== Mus musculus M-phase-specific PLK1-interacting protein (Mplkip) ==

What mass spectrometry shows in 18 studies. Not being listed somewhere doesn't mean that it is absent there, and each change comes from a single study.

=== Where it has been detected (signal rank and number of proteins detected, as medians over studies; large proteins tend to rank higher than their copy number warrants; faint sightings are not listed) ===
mIMCD3 cells; rank 3600 of 5500 (1 study)
small cell lung cancer cells; rank 3900 of 5700 (1 study)
CD4+ T cells; rank 3900 of 5600 (1 study)
CD8+ T cells; rank 4800 of 7100 (2 studies, 4700 to 4900)
pancreatic cancer cells; rank 4900 of 7100 (1 study)
spinal cord stem cell cultures; rank 5200 of 7700 (1 study)
pancreas; rank 5400 of 7900 (1 study)

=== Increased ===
Usp30 knockout vs wild type, IL-2 maintained [in vitro activated cytotoxic T lymphocytes from mouse, maintained in IL-2]: 4.1-fold (n=4)
epiblast-like cells (48 h differentiation) vs naive embryonic stem cells, both wild type [epiblast-like cells differentiated for 48 h from mouse J1 embryonic stem cells vs naive mouse J1 embryonic stem cells cultured in 2i/LIF]: 1.9-fold (n=3)
48 h vs 0 h [mouse embryonic stem cell-derived gastruloids]: 1.5-fold (n=3)
450 mOsm/l medium vs 350 mOsm/l control, both at 37 °C [quiescent primary lung fibroblasts from mice, grown to confluence in culture]: 1.4-fold (n=2)

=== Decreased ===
anti-CD40 (40 h) vs naive [B cells purified from lymph nodes of adult C57BL/6 mice]: 3-fold (n=3)
anti-CD40 + IL-4 (40 h) vs naive [B cells purified from lymph nodes of adult C57BL/6 mice]: 2.2-fold (n=3)
anti-IgM (40 h) vs naive [B cells purified from lymph nodes of adult C57BL/6 mice]: 2.6-fold (n=3)
anti-IgM + anti-CD40 (40 h) vs naive [B cells purified from lymph nodes of adult C57BL/6 mice]: 2.1-fold (n=3); this study has 2 more such comparisons
32 °C vs 37 °C, both in 350 mOsm/l medium [quiescent primary lung fibroblasts from mice, grown to confluence in culture]: 1.4-fold (n=2)

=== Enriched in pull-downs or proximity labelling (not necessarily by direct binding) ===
Biotin-pd7SK pull-down vs scrambled Biotin-scr control [streptavidin pull-downs with biotinylated RNA oligonucleotides from lysate of mouse NSC-34 cells]: quantified only in 7SK pull-down (n=3)

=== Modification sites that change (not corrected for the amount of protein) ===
S132 phosphorylation (Q9D011): insulin (100 nM, 10 min) vs no insulin, in control cells [mouse 3T3-L1 adipocytes differentiated in culture]: 2.4-fold higher (n=6)
S132 phosphorylation (Q9D011): insulin (100 nM, 10 min) vs no insulin, in MPQ-treated cells [mouse 3T3-L1 adipocytes differentiated in culture]: 4.2-fold higher (n=4)
S132 phosphorylation (Q9D011): quizartinib (24 h) vs untreated [mouse Ba/F3 cells expressing FLT3-ITD with the insertion in the juxtamembrane domain]: 1.7-fold lower (n=4)
S39 phosphorylation (Q9D011): 450 mOsm/l medium vs 350 mOsm/l control, both at 37 °C [quiescent primary lung fibroblasts from mice, grown to confluence in culture]: 1.3-fold higher (n=2)
S46 phosphorylation (Q9D011): chronic insulin vs untreated, both insulin-stimulated [mouse 3T3-L1 adipocytes differentiated in culture]: 2.1-fold higher (n=4)
S46 phosphorylation (Q9D011): dexamethasone vs untreated, both insulin-stimulated [mouse 3T3-L1 adipocytes differentiated in culture]: 1.9-fold higher (n=4)
S46 phosphorylation (Q9D011): HBSS starvation (1 h) vs fed DMEM, in ULK1-re-expressing cells [ULK1/ULK2 double knockout mouse embryonic fibroblasts]: 1.5-fold higher (n=5)
S46 phosphorylation (UID38712): 0.1 Gy X-rays vs unirradiated, 0.5 h after irradiation [mouse IB10 embryonic stem cells]: 1.5-fold lower (n=6)
S65 phosphorylation (Q9D011): 32 °C vs 37 °C, both in 350 mOsm/l medium [quiescent primary lung fibroblasts from mice, grown to confluence in culture]: 2.8-fold lower (n=2)